HXT5 (Probable glucose transporter HXT5), Saccharomyces cerevisiae

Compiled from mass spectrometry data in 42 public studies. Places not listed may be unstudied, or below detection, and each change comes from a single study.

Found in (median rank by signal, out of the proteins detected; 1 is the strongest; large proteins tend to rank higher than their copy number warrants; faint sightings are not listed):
- colonies  rank 480 of 2500 (1 study)
- cultured cells  rank 740 of 3500 (25 studies, middle half 560 to 1500)
- meiotic cells  rank 1400 of 2600 (1 study)

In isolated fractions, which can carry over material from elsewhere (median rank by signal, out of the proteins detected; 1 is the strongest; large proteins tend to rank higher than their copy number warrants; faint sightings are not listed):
- cultured cells, vacuoles  rank 240 of 2000 (1 study)
- cultured cells, mitochondria  rank 560 of 3500 (2 studies, 300 to 820)

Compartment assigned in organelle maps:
- plasma membrane  yeast cells

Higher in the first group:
- tunicamycin (4 h) vs untreated — wild-type Saccharomyces cerevisiae cells grown in SCD medium — 7.8-fold (n=4)
- tunicamycin (4 h) vs untreated, in rpn4 deletion cells — wild-type Saccharomyces cerevisiae cells grown in SCD medium — 9.4-fold (n=4)
- 42 °C for 60 min vs 25 °C, wild type — Saccharomyces cerevisiae cells — quantified only in WT pellet 42C (n=3)
- 5 h vs 0 h in sporulation medium — diploid SK1 budding yeast cells — 2.3-fold (n=3)
- ndt80 deletion vs wild type, both at 10 h in sporulation medium — diploid SK1 budding yeast cells — 1.9-fold (n=3)
- heat stress (39 C) vs unstressed, supernatant fraction — high-speed sedimentation fractions of cross-linked lysate of Saccharomyces cerevisiae cells expressing Myc-tagged Tpk3 — 1.5-fold (n=3)
- 2 h glycerol at 37°C vs glucose, wild type — Saccharomyces cerevisiae BY4741 cells — 5.2-fold (n=4)
- ethanol vs glucose as carbon source, wild type — Saccharomyces cerevisiae cells — quantified only in WT ethanol (n=4)
- glucose starvation in SC medium for 20 h vs exponential growth in glucose medium — haploid Saccharomyces cerevisiae cells grown in SCD medium — 11-fold (n=4)
- prior heat shock vs no heat shock, 1 h glucose starvation — haploid Saccharomyces cerevisiae cells grown in SCD medium — 6.5-fold (n=4)
- prior heat shock vs no heat shock, 20 h glucose starvation — haploid Saccharomyces cerevisiae cells grown in SCD medium — 2.1-fold (n=4)
- prior heat shock vs no heat shock, 1 h glucose starvation with antimycin A — haploid Saccharomyces cerevisiae cells grown in SCD medium — 3.9-fold (n=4)
- prior heat shock vs no heat shock, 20 h glucose starvation with antimycin A — haploid Saccharomyces cerevisiae cells grown in SCD medium — 4.8-fold (n=4)
- 37 °C vs 23 °C in wild type — mitochondria isolated from Saccharomyces cerevisiae YPH499 cells — 1.6-fold (n=4)

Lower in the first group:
- psr1 psr2 double deletion vs wild type — Saccharomyces cerevisiae P1 strain colonies grown 4 days on GMA medium — 1.5-fold (n=3)
- nitrogen limitation (C/N 30) vs carbon limitation — Saccharomyces cerevisiae chemostat cultures at dilution rate 0.2 per hour — 5.7-fold (n=2)
- nitrogen limitation (C/N 50) vs carbon limitation — Saccharomyces cerevisiae chemostat cultures at dilution rate 0.2 per hour — 2.2-fold (n=2)
- two-compartment scale-down system with glucose gradients vs single well-mixed chemostat — glucose-limited chemostat cultures of Saccharomyces cerevisiae CEN.PK113-7D — 2.1-fold (n=18)
- Hsf1 depletion with Msn2/Msn4 deletion vs wild type, at 42 °C for 60 min — Saccharomyces cerevisiae cells — quantified only in WT pellet 42C (n=3)
- Hsf1 depletion with Msn2/Msn4 deletion vs control strain, at 37 °C for 30 min — Saccharomyces cerevisiae anchor-away strain cells — 4-fold (n=3)
- Hsf1 depletion with Msn2/Msn4 deletion vs control strain, at 42 °C for 30 min — Saccharomyces cerevisiae anchor-away strain cells — 3.3-fold (n=3)
- 2 h recovery vs YPE growth, wild type — Saccharomyces cerevisiae cells — 2-fold (n=3)
- PMR1 deletion vs wild type — Saccharomyces cerevisiae cells grown on synthetic minimal glucose medium for 24 h — 1.7-fold (n=3)
- pho81 deletion vs wild type, both under phosphate starvation — Saccharomyces cerevisiae W303-derived yeast cells — 4.6-fold (n=3)
- atg13 pho81 double deletion vs wild type, both under phosphate starvation — Saccharomyces cerevisiae W303-derived yeast cells — 4.5-fold (n=3)
- atg13 deletion vs wild type, both under nitrogen starvation — Saccharomyces cerevisiae W303-derived yeast cells — 3.4-fold (n=3)
- atg13 pho81 double deletion vs wild type, both under nitrogen starvation — Saccharomyces cerevisiae W303-derived yeast cells — 3.8-fold (n=3)
- antimycin A vs no antimycin A, 20 h glucose starvation — haploid Saccharomyces cerevisiae cells grown in SCD medium — 15-fold (n=4)

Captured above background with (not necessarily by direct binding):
- Xrn1-TAP eluate vs total cell extract, post-diauxic shift — Xrn1-TAP affinity purifications from Saccharomyces cerevisiae (BY4741 background) vs total cell extracts of Saccharomyces cerevisiae Xrn1-TAP strain (BY4741 background) — 16-fold (n=3)
- Hsp78-GFP pull-down vs control pull-down — anti-GFP pull-downs from Saccharomyces cerevisiae cells grown in galactose medium — quantified only in WT Hsp78-GFP (n=4)

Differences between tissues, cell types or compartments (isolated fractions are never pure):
- Elo3-isolated ER membranes vs whole cell lysate — Saccharomyces cerevisiae cells expressing Elo3 bait grown in SCD complete medium — 6.9-fold higher (n=3)
- Rtn1-isolated ER membranes vs whole cell lysate — Saccharomyces cerevisiae cells expressing Rtn1 bait grown in SCD complete medium — 9-fold higher (n=3)

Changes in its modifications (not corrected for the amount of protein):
- S15 phosphorylation (P38695): nitrogen starvation vs exponential growth, wild type — Saccharomyces cerevisiae wild-type cells grown in synthetic dextrose complete medium — 2.1-fold higher (n=6)
- S19 phosphorylation (P38695): rapamycin for 1 h vs untreated, in npr1 deletion cells — Saccharomyces cerevisiae cells grown in synthetic dextrose complete medium — 2.6-fold lower (n=3)
- S19 phosphorylation (P38695): nitrogen starvation vs exponential growth, wild type — Saccharomyces cerevisiae wild-type cells grown in synthetic dextrose complete medium — 1.9-fold higher (n=6)
- S22 phosphorylation (P38695): nitrogen starvation vs exponential growth, wild type — Saccharomyces cerevisiae wild-type cells grown in synthetic dextrose complete medium — 2.4-fold higher (n=6)
- S24 phosphorylation (P38695): nitrogen starvation vs exponential growth, wild type — Saccharomyces cerevisiae wild-type cells grown in synthetic dextrose complete medium — 1.9-fold higher (n=6)
- S29 phosphorylation (P38695): nitrogen starvation vs exponential growth, wild type — Saccharomyces cerevisiae wild-type cells grown in synthetic dextrose complete medium — 2.4-fold higher (n=6)
- S32 phosphorylation (P38695): 8 days of starvation vs exponential growth, both untreated — Saccharomyces cerevisiae cells grown in SD medium — quantified only in day 8 untreated (n=3)
- S32 phosphorylation (P38695): nitrogen starvation vs exponential growth, wild type — Saccharomyces cerevisiae wild-type cells grown in synthetic dextrose complete medium — 2.3-fold higher (n=6)
- S51 phosphorylation (P38695): nitrogen starvation vs exponential growth, wild type — Saccharomyces cerevisiae wild-type cells grown in synthetic dextrose complete medium — 2.1-fold higher (n=6)
- S52 phosphorylation (P38695): 8 days of starvation vs exponential growth, both untreated — Saccharomyces cerevisiae cells grown in SD medium — quantified only in day 8 untreated (n=3)
- S52 phosphorylation (P38695): nitrogen starvation vs exponential growth, wild type — Saccharomyces cerevisiae wild-type cells grown in synthetic dextrose complete medium — 1.7-fold higher (n=6)
- S55 phosphorylation (P38695): 8 days of starvation vs exponential growth, both untreated — Saccharomyces cerevisiae cells grown in SD medium — quantified only in day 8 untreated (n=3)
- S55 phosphorylation (P38695): nitrogen starvation vs exponential growth, wild type — Saccharomyces cerevisiae wild-type cells grown in synthetic dextrose complete medium — 1.7-fold higher (n=6)
- T20 phosphorylation (P38695): nitrogen starvation vs exponential growth, wild type — Saccharomyces cerevisiae wild-type cells grown in synthetic dextrose complete medium — 2.1-fold higher (n=6)
- T33 phosphorylation (P38695): nitrogen starvation vs exponential growth, wild type — Saccharomyces cerevisiae wild-type cells grown in synthetic dextrose complete medium — 2.3-fold higher (n=6)